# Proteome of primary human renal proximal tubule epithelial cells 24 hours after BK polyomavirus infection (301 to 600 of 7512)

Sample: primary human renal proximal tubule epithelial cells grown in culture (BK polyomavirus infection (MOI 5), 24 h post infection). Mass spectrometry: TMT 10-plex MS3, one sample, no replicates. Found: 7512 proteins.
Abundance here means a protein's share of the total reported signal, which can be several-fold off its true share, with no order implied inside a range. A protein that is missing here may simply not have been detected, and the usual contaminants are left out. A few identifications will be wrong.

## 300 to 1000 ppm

| gene name | protein name |
| --- | --- |
| ABCE1 | ATP-binding cassette sub-family E member 1 |
| ABCF1 | ATP-binding cassette sub-family F member 1 |
| ACAA2 | 3-ketoacyl-CoA thiolase, mitochondrial |
| ACACA | Acetyl-CoA carboxylase 1 |
| ACAT1 | Acetyl-CoA acetyltransferase, mitochondrial |
| ACIN1 | Apoptotic chromatin condensation inducer in the nucleus |
| ACO2 | Aconitate hydratase, mitochondrial |
| ACSL4 | Long-chain-fatty-acid--CoA ligase 4 |
| ACY1 | Aminoacylase-1 |
| ADH5 | Alcohol dehydrogenase class-3 |
| AFDN | Afadin |
| AGRN | Agrin |
| AKAP9 | A-kinase anchor protein 9 |
| ALCAM | CD166 antigen |
| ALDH18A1 | Delta-1-pyrroline-5-carboxylate synthase |
| ALDH1A1 | Aldehyde dehydrogenase 1A1 |
| ALDH9A1 | 4-trimethylaminobutyraldehyde dehydrogenase |
| AMPD2 | AMP deaminase 2 |
| ANXA2 | Annexin A2 |
| ANXA7 | Annexin A7 |
| AP2A1 | AP-2 complex subunit alpha-1 |
| AP2B1 | AP-2 complex subunit beta |
| AP3B1 | AP-3 complex subunit beta-1 |
| ARFGEF1 | Brefeldin A-inhibited guanine nucleotide-exchange protein 1 |
| ARHGAP29 | Rho GTPase-activating protein 29 |
| ARPC2 | Actin-related protein 2/3 complex subunit 2 |
| ARPC3 | Actin-related protein 2/3 complex subunit 3 |
| ASCC3 | Activating signal cointegrator 1 complex subunit 3 |
| ATAD3B | ATPase family AAA domain-containing protein 3B |
| ATP2A2 | Sarcoplasmic/endoplasmic reticulum calcium ATPase 2 |
| ATP5PB | ATP synthase peripheral stalk subunit b, mitochondrial |
| ATP5PD | ATP synthase peripheral stalk subunit d, mitochondrial |
| ATP6V1A | V-type proton ATPase catalytic subunit A |
| ATP6V1B2 | V-type proton ATPase subunit B, brain isoform |
| BAZ1B | Tyrosine-protein kinase BAZ1B |
| BCAP31 | B-cell receptor-associated protein 31 |
| BCLAF1 | Bcl-2-associated transcription factor 1 |
| BIN1 | Myc box-dependent-interacting protein 1 |
| BOD1L1 | Biorientation of chromosomes in cell division protein 1-like 1 |
| BTF3 | Transcription factor BTF3 |
| BZW1 | eIF5-mimic protein 2 |
| CACYBP | Calcyclin-binding protein |
| CALU | Calumenin |
| CAPG | Macrophage-capping protein |
| CAPN1 | Calpain-1 catalytic subunit |
| CAPN2 | Calpain-2 catalytic subunit |
| CAPZB | F-actin-capping protein subunit beta |
| CARMIL1 | F-actin-uncapping protein LRRC16A |
| CCAR2 | Cell cycle and apoptosis regulator protein 2 |
| CCN1 | CCN family member 1 |
| CD2AP | CD2-associated protein |
| CDC42BPB | Serine/threonine-protein kinase MRCK beta |
| CGNL1 | Cingulin-like protein 1 |
| CHMP4B | Charged multivesicular body protein 4b |
| CLASP1 | CLIP-associating protein 1 |
| CLIC4 | Chloride intracellular channel protein 4 |
| CLIP1 | CAP-Gly domain-containing linker protein 1 |
| CNOT1 | CCR4-NOT transcription complex subunit 1 |
| COTL1 | Coactosin-like protein |
| CPD | Carboxypeptidase D |
| CS | Citrate synthase, mitochondrial |
| CSE1L | Exportin-2 |
| CTSB | Cathepsin B |
| CUL2 | Cullin-2 |
| DCDC2 | Doublecortin domain-containing protein 2 |
| DDAH1 | N(G),N(G)-dimethylarginine dimethylaminohydrolase 1 |
| DDB1 | DNA damage-binding protein 1 |
| DDX17 | Probable ATP-dependent RNA helicase DDX17 |
| DDX21 | Nucleolar RNA helicase 2 |
| DDX46 | Probable ATP-dependent RNA helicase DDX46 |
| DDX5 | Probable ATP-dependent RNA helicase DDX5 |
| DHFR | Dihydrofolate reductase |
| DHX30 | ATP-dependent RNA helicase DHX30 |
| DLD | Dihydrolipoyl dehydrogenase, mitochondrial |
| DNAJC13 | DnaJ homolog subfamily C member 13 |
| DNMT1 | DNA (cytosine-5)-methyltransferase 1 |
| DPP3 | Dipeptidyl peptidase 3 |
| DPYSL3 | Dihydropyrimidinase-related protein 3 |
| ECPAS | Proteasome adapter and scaffold protein ECM29 |
| EFTUD2 | 116 kDa U5 small nuclear ribonucleoprotein component |
| EIF2A | Eukaryotic translation initiation factor 2A |
| EIF2S2 | Eukaryotic translation initiation factor 2 subunit 2 |
| EIF2S3 | Eukaryotic translation initiation factor 2 subunit 3 |
| EIF3C | Eukaryotic translation initiation factor 3 subunit C |
| EIF3D | Eukaryotic translation initiation factor 3 subunit D |
| EIF3H | Eukaryotic translation initiation factor 3 subunit H |
| EIF3I | Eukaryotic translation initiation factor 3 subunit I |
| EIF4A2 | Eukaryotic initiation factor 4A-II |
| EIF4G2 | Eukaryotic translation initiation factor 4 gamma 2 |
| EPHB2 | Ephrin type-B receptor 2 |
| EPPK1 | Epiplakin |
| ERC1 | ELKS/Rab6-interacting/CAST family member 1 |
| FAH | Fumarylacetoacetase |
| FAT1 | Protocadherin Fat 1 |
| FERMT2 | Fermitin family homolog 2 |
| FKBP5 | Peptidyl-prolyl cis-trans isomerase FKBP5 |
| FTH1 | Ferritin heavy chain |
| G3BP1 | Ras GTPase-activating protein-binding protein 1 |
| G6PD | Glucose-6-phosphate 1-dehydrogenase |
| GAK | Cyclin-G-associated kinase |
| GANAB | Neutral alpha-glucosidase AB |
| GCC2 | GRIP and coiled-coil domain-containing protein 2 |
| GEMIN5 | Gem-associated protein 5 |
| GFPT1 | Glutamine--fructose-6-phosphate aminotransferase [isomerizing] 1 |
| GIGYF2 | GRB10-interacting GYF protein 2 |
| GLOD4 | Glyoxalase domain-containing protein 4 |
| GOLGA3 | Golgin subfamily A member 3 |
| GSTK1 | Glutathione S-transferase kappa 1 |
| GSTP1 | Glutathione S-transferase P |
| GTF2I | General transcription factor II-I |
| HARS1 | Histidine--tRNA ligase, cytoplasmic |
| HCFC1 | Host cell factor 1 |
| HEXB | Beta-hexosaminidase subunit beta |
| HMGB1 | High mobility group protein B1 |
| HNRNPAB | Heterogeneous nuclear ribonucleoprotein A/B |
| HNRNPC | Heterogeneous nuclear ribonucleoproteins C1/C2 |
| HNRNPD | Heterogeneous nuclear ribonucleoprotein D0 |
| HNRNPF | Heterogeneous nuclear ribonucleoprotein F |
| HNRNPR | Heterogeneous nuclear ribonucleoprotein R |
| HNRNPUL1 | Heterogeneous nuclear ribonucleoprotein U-like protein 1 |
| HSD17B4 | Peroxisomal multifunctional enzyme type 2 |
| HSPH1 | Heat shock protein 105 kDa |
| IDE | Insulin-degrading enzyme |
| ILF2 | Interleukin enhancer-binding factor 2 |
| ITGA3 | Integrin alpha-3 |
| ITGB3 | Integrin beta-3 |
| KHDRBS1 | KH domain-containing, RNA-binding, signal transduction-associated protein 1 |
| KHSRP | Far upstream element-binding protein 2 |
| KIF5B | Kinesin-1 heavy chain |
| LAP3 | Cytosol aminopeptidase |
| LASP1 | LIM and SH3 domain protein 1 |
| LMCD1 | LIM and cysteine-rich domains protein 1 |
| LMNB1 | Lamin-B1 |
| LRBA | Lipopolysaccharide-responsive and beige-like anchor protein |
| LTA4H | Leukotriene A-4 hydrolase |
| MAT2A | S-adenosylmethionine synthase isoform type-2 |
| MCM2 | DNA replication licensing factor MCM2 |
| MCM4 | DNA replication licensing factor MCM4 |
| MCM6 | DNA replication licensing factor MCM6 |
| MCM7 | DNA replication licensing factor MCM7 |
| MICAL3 | [F-actin]-monooxygenase MICAL3 |
| MTREX | Exosome RNA helicase MTR4 |
| MYBBP1A | Myb-binding protein 1A |
| MYL6 | Myosin light polypeptide 6 |
| MYO1B | Unconventional myosin-Ib |
| MYO1E | Unconventional myosin-Ie |
| NACA | Nascent polypeptide-associated complex subunit alpha, muscle-specific form |
| NAMPT | Nicotinamide phosphoribosyltransferase |
| NAP1L1 | Nucleosome assembly protein 1-like 1 |
| NHERF1 | Na(+)/H(+) exchange regulatory cofactor NHE-RF1 |
| NNT | NAD(P) transhydrogenase, mitochondrial |
| NOLC1 | Nucleolar and coiled-body phosphoprotein 1 |
| NOP56 | Nucleolar protein 56 |
| NQO1 | NAD(P)H dehydrogenase [quinone] 1 |
| NSF | Vesicle-fusing ATPase |
| NT5E | 5'-nucleotidase |
| NUDC | Nuclear migration protein nudC |
| NUP205 | Nuclear pore complex protein Nup205 |
| NUP98 | Nuclear pore complex protein Nup98-Nup96 |
| OGDH | 2-oxoglutarate dehydrogenase, mitochondrial |
| OLA1 | Obg-like ATPase 1 |
| OPA1 | Dynamin-like GTPase OPA1, mitochondrial |
| OXCT1 | Succinyl-CoA:3-ketoacid coenzyme A transferase 1, mitochondrial |
| PABPC1 | Polyadenylate-binding protein 1 |
| PACSIN2 | Protein kinase C and casein kinase substrate in neurons protein 2 |
| PAFAH1B1 | Platelet-activating factor acetylhydrolase IB subunit beta |
| PAICS | Bifunctional phosphoribosylaminoimidazole carboxylase/phosphoribosylaminoimidazole succinocarboxamide synthetase |
| PARP14 | Protein mono-ADP-ribosyltransferase PARP14 |
| PCBP1 | Poly(rC)-binding protein 1 |
| PCBP2 | Poly(rC)-binding protein 2 |
| PDHB | Pyruvate dehydrogenase E1 component subunit beta, mitochondrial |
| PDLIM5 | PDZ and LIM domain protein 5 |
| PDLIM7 | PDZ and LIM domain protein 7 |
| PDS5B | Sister chromatid cohesion protein PDS5 homolog B |
| PGK2 | Phosphoglycerate kinase 2 |
| PGM1 | Phosphoglucomutase-1 |
| PITRM1 | Presequence protease, mitochondrial |
| PLIN3 | Perilipin-3 |
| PLOD2 | Procollagen-lysine,2-oxoglutarate 5-dioxygenase 2 |
| PLXNB2 | Plexin-B2 |
| PML | Protein PML |
| PNN | Pinin |
| PNPLA6 | Patatin-like phospholipase domain-containing protein 6 |
| POLR1A | DNA-directed RNA polymerase I subunit RPA1 |
| POLR2A | DNA-directed RNA polymerase II subunit RPB1 |
| PPIB | Peptidyl-prolyl cis-trans isomerase B |
| PPID | Peptidyl-prolyl cis-trans isomerase D |
| PPL | Periplakin |
| PPP2R1A | Serine/threonine-protein phosphatase 2A 65 kDa regulatory subunit A alpha isoform |
| PRDX6 | Peroxiredoxin-6 |
| PRKCSH | Glucosidase 2 subunit beta |
| PRMT1 | Protein arginine N-methyltransferase 1 |
| PSAT1 | Phosphoserine aminotransferase |
| PSMB7 | Proteasome subunit beta type-7 |
| PSMC2 | 26S proteasome regulatory subunit 7 |
| PSMD11 | 26S proteasome non-ATPase regulatory subunit 11 |
| PSPC1 | Paraspeckle component 1 |
| PTBP1 | Polypyrimidine tract-binding protein 1 |
| PTPN1 | Tyrosine-protein phosphatase non-receptor type 1 |
| PUF60 | Poly(U)-binding-splicing factor PUF60 |
| QARS1 | Glutamine--tRNA ligase |
| RAD50 | DNA repair protein RAD50 |
| RBMX | RNA-binding motif protein, X chromosome |
| RDX | Radixin |
| RNPEP | Aminopeptidase B |
| ROCK1 | Rho-associated protein kinase 1 |
| ROCK2 | Rho-associated protein kinase 2 |
| RPL10 | Large ribosomal subunit protein uL16 |
| RPL10A | Large ribosomal subunit protein uL1 |
| RPL13 | Large ribosomal subunit protein eL13 |
| RPL13A | 60S ribosomal protein L13a |
| RPL14 | Large ribosomal subunit protein eL14 |
| RPL17 | Large ribosomal subunit protein uL22 |
| RPL18A | Large ribosomal subunit protein eL20 |
| RPL21 | Large ribosomal subunit protein eL21 |
| RPL30 | Large ribosomal subunit protein eL30 |
| RPL31 | Large ribosomal subunit protein eL31 |
| RPL32 | 60S ribosomal protein L32 |
| RPL34 | Large ribosomal subunit protein eL34 |
| RPL35A | Large ribosomal subunit protein eL33 |
| RPL7 | Large ribosomal subunit protein uL30 |
| RPL7A | Large ribosomal subunit protein eL8 |
| RPLP0 | Large ribosomal subunit protein uL10 |
| RPN1 | Dolichyl-diphosphooligosaccharide--protein glycosyltransferase subunit 1 |
| RPS11 | Small ribosomal subunit protein uS17 |
| RPS17 | Small ribosomal subunit protein eS17 |
| RPS19 | Small ribosomal subunit protein eS19 |
| RPS23 | Small ribosomal subunit protein uS12 |
| RPS4X | Small ribosomal subunit protein eS4, X isoform |
| RPS5 | Small ribosomal subunit protein uS7 |
| RPS6 | Small ribosomal subunit protein eS6 |
| RPS7 | Small ribosomal subunit protein eS7 |
| RPS9 | Small ribosomal subunit protein uS4 |
| RRM1 | Ribonucleoside-diphosphate reductase large subunit |
| RRP12 | RRP12-like protein |
| RTCB | RNA-splicing ligase RtcB homolog |
| RUVBL2 | RuvB-like 2 |
| SACS | Sacsin |
| SAE1 | SUMO-activating enzyme subunit 1 |
| SAFB | Scaffold attachment factor B1 |
| SARS | Serine--tRNA ligase, cytoplasmic |
| SEC23IP | SEC23-interacting protein |
| SEC31A | Protein transport protein Sec31A |
| SEPTIN2 | Septin-2 |
| SERBP1 | SERPINE1 mRNA-binding protein 1 |
| SERPINH1 | Serpin H1 |
| SF3B3 | Splicing factor 3B subunit 3 |
| SHMT2 | Serine hydroxymethyltransferase, mitochondrial |
| SKIC3 | Superkiller complex protein 3 |
| SLC25A5 | ADP/ATP translocase 2 |
| SLK | STE20-like serine/threonine-protein kinase |
| SMARCA1 | SWI/SNF-related matrix-associated actin-dependent regulator of chromatin subfamily A member 1 |
| SMC2 | Structural maintenance of chromosomes protein 2 |
| SMC3 | Structural maintenance of chromosomes protein 3 |
| SMCHD1 | Structural maintenance of chromosomes flexible hinge domain-containing protein 1 |
| SPAG9 | C-Jun-amino-terminal kinase-interacting protein 4 |
| SPATS2L | SPATS2-like protein |
| SQOR | Sulfide:quinone oxidoreductase, mitochondrial |
| SRRM2 | Serine/arginine repetitive matrix protein 2 |
| SRRT | Serrate RNA effector molecule homolog |
| SSB | Lupus La protein |
| SSRP1 | FACT complex subunit SSRP1 |
| ST13 | Hsc70-interacting protein |
| STAT1 | Signal transducer and activator of transcription 1-alpha/beta |
| SUPT16H | FACT complex subunit SPT16 |
| SYNE1 | Nesprin-1 |
| TALDO1 | Transaldolase |
| TARDBP | TAR DNA-binding protein 43 |
| TCERG1 | Transcription elongation regulator 1 |
| TES | Testin |
| TFRC | Transferrin receptor protein 1 |
| THRAP3 | Thyroid hormone receptor-associated protein 3 |
| TOMM70 | Mitochondrial import receptor subunit TOM70 |
| TOP1 | DNA topoisomerase 1 |
| TP53BP1 | TP53-binding protein 1 |
| TPP2 | Tripeptidyl-peptidase 2 |
| TRAP1 | Heat shock protein 75 kDa, mitochondrial |
| TRIM25 | E3 ubiquitin/ISG15 ligase TRIM25 |
| TRIP10 | Cdc42-interacting protein 4 |
| TRIP11 | Thyroid receptor-interacting protein 11 |
| TUBB6 | Tubulin beta-6 chain |
| TXNRD1 | Thioredoxin reductase 1, cytoplasmic |
| UBA6 | Ubiquitin-like modifier-activating enzyme 6 |
| UBE2O | (E3-independent) E2 ubiquitin-conjugating enzyme |
| UCHL1 | Ubiquitin carboxyl-terminal hydrolase isozyme L1 |
| UGDH | UDP-glucose 6-dehydrogenase |
| USP14 | Ubiquitin carboxyl-terminal hydrolase 14 |
| UTP14A | U3 small nucleolar RNA-associated protein 14 homolog A |
| VAPA | Vesicle-associated membrane protein-associated protein A |
| VCAN | Versican core protein |
| VDAC1 | Non-selective voltage-gated ion channel VDAC1 |
| VPS35 | Vacuolar protein sorting-associated protein 35 |
| WASHC2A | WASH complex subunit 2A |
| WDR91 | WD repeat-containing protein 91 |
| XPO1 | Exportin-1 |
| XRN2 | 5'-3' exoribonuclease 2 |
| YARS1 | Tyrosine--tRNA ligase, cytoplasmic |
| YWHAH | 14-3-3 protein eta |
| YWHAQ | 14-3-3 protein theta |
| ZYX | Zyxin |